**MSMEG_6081 Uncharacterized protein, Mycolicibacterium smegmatis**

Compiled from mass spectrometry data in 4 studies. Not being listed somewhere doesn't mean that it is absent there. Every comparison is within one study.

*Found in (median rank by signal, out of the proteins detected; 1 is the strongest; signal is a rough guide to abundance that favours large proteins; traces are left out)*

• cultured cells; #2200 of 3600 (3 studies, 730 to 2200)

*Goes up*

• Mycolicibacterium smegmatis MC2 155 cultures grown in 7H9 medium | heat shock 45 °C for 3 h vs 37 °C, wild type | 1.6-fold (n=3)
• cell lysates of Mycolicibacterium smegmatis mc2155 cultured in Sauton's medium without zinc supplementation | ΔaltRP deletion vs ΔaltRP complemented with the altRP operon, zinc-limited | quantified only in ΔaltRP (n=5)
• ribosomes purified by sucrose cushion from Mycolicibacterium smegmatis mc2155 cultured in Sauton's medium without zinc supplementation | ΔaltRP deletion vs ΔaltRP complemented with the altRP operon, zinc-limited | 5.3-fold (n=5)